## Candida albicans IPP1, Inorganic pyrophosphatase

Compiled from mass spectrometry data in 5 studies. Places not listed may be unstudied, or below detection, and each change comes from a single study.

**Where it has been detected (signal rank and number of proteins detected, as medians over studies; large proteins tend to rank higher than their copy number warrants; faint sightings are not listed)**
* cultured cells; no. 110 of 3600 (3 studies, 74 to 160)
* bone marrow-derived macrophages (Mus musculus with Candida albicans); no. 290 of 9300 (1 study)

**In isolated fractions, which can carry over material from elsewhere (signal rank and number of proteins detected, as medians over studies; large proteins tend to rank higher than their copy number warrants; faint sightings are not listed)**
* cultured cells, mitochondria; no. 560 of 2000 (1 study)